Title: APZ42_030077 Epidermal growth factor receptor kinase substrate 8 2-like protein in Daphnia magna

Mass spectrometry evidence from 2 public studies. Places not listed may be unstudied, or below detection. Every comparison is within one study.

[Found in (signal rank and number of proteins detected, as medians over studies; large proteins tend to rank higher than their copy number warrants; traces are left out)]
- gut; no. 710 of 5000 (1 study)
- whole body; no. 1600 of 4400 (1 study)
- whole organism; no. 1500 of 2300 (1 study)